Protein changes between germinal vesicle and metaphase I in mouse oocytes

Mouse oocytes were collected either at the germinal vesicle stage, arrested in prophase of meiosis I, or at metaphase I after meiotic resumption. Both were stripped of the zona pellucida and profiled by low-input label-free mass spectrometry. Meiotic maturation proceeds without transcription, so protein changes come from translation of stored maternal mRNAs and from protein degradation; ZAR1 is an oocyte RNA-binding protein that helps stabilise and regulate these mRNAs.

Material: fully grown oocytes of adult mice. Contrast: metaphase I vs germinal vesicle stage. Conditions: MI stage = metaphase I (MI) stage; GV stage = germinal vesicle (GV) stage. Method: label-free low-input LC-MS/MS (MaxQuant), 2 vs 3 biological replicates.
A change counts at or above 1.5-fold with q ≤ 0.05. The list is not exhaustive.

Of 1252 proteins compared, 4 were higher and 21 lower in “MI stage” than in “GV stage”.

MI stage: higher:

| gene | accession | protein | fold change | consistent replicates | q |
| --- | --- | --- | --- | --- | --- |
| Mat2b | E0CYU5 | Methionine adenosyltransferase 2 subunit beta | 17x | 2/2 | 0.01 |
| Bub1b | Q8K2E5 | Budding uninhibited by benzimidazoles 1 homolog, beta (S. cerevisiae) | 8.1x | 2/2 | 0.03 |
| Hadhb | D3YXU1 | Trifunctional enzyme subunit beta, mitochondrial | 3.6x | 2/2 | 0.03 |
| Glrx | Q3U6L3 | Uncharacterized protein | 2.7x | 2/2 | 0.03 |

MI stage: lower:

| gene | protein id | protein name | fold change | consistent replicates | q |
| --- | --- | --- | --- | --- | --- |
| Akr1b10 | D3Z494 | Aldo-keto reductase family 1, member B10 (aldose reductase) | 27x | 2/2 | 0.003 |
| Tjp1 | B9EHJ3 | Tight junction protein ZO-1 | 12x | 2/2 | 0.003 |
| Flna | B9EKP5 | Filamin, alpha | 11x | 2/2 | 0.0008 |
| Caprin2 | E4NKG5 | RNA granule protein 140 | 8.1x | 2/2 | 0.003 |
| Cnn3 | A0A0G2JDV8 | Calponin | 7.9x | 2/2 | 0.01 |
| Cpeb1 | F6X7Z3 | Cytoplasmic polyadenylation element-binding protein 1 | 6.6x | 2/2 | 0.03 |
| Ptgfrn | Q69ZJ6 | MKIAA1436 protein | 6.6x | 2/2 | 0.02 |
| Sptan1 | B7ZWK3 | Spna2 protein | 6.1x | 2/2 | 0.05 |
| Tpm3 | Q58E70 | Tpm3 protein | 5.6x | 2/2 | 0.03 |
| Hnrnpu | Q3ULH5 | Uncharacterized protein | 4.8x | 2/2 | 0.04 |
| Myo6 | Q64331 | Unconventional myosin-VI | 3.5x | 2/2 | 0.03 |
| Zar1 | A0A0J9YU98 | Zygote arrest protein 1 | 2.9x | 2/2 | 0.01 |
| AU015836 | Q3ULR2 | CHCH domain-containing protein | 2.8x | 2/2 | 0.02 |
| Ybx3 | Q68G78 | Csda protein | 2.7x | 2/2 | 0.03 |
| Afdn | E9Q9C3 | Afadin | 2.5x | 2/2 | 0.01 |
| Zp1 | Q059L1 | Zona pellucida glycoprotein 1 | 2.5x | 2/2 | 0.03 |
| Ldhb | A0A6I8MX27 | L-lactate dehydrogenase | 2.4x | 2/2 | 0.003 |
| Zp3 | Q3V2B5 | Zona pellucida sperm-binding protein 3 | 2.1x | 2/2 | 0.03 |
| Actb | B2RRX1 | Actin, beta | 2.1x | 2/2 | 0.03 |
| Pebp1 | Q5EBQ2 | Phosphatidylethanolamine binding protein 1 | 2x | 2/2 | 0.01 |
| Eif4enif1 | Q8BY82 | Uncharacterized protein | 1.9x | 2/2 | 0.03 |

Several proteins that bind and control maternal mRNAs fall at metaphase I, including Cpeb1, Zar1, Ybx3, Caprin2 and Eif4enif1, in line with the known degradation of CPEB1 during maturation. The spindle assembly checkpoint kinase Bub1b rises, fitting entry into metaphase. A group of cortical and junctional cytoskeletal proteins (Tjp1, Flna, Sptan1, Afdn, Cnn3) also drops; this may reflect cortical remodelling or loss of material linked to surrounding follicle cells in the immature oocytes.